== Gallus gallus A0A1D5PQ29, Myelin protein zero like 1 ==

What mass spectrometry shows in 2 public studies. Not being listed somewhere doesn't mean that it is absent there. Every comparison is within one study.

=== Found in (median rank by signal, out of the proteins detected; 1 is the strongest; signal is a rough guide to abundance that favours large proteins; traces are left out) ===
- chondrogenic micromass culture; no. 3300 of 5900 (1 study)

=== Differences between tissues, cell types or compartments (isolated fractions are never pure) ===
- Gallus gallus embryo cells; migrasomes (collagen) vs cell body: 3.7x higher (n=3)
- Gallus gallus embryo cells; migrasomes (trypsin) vs cell body: 3.5x higher (n=2)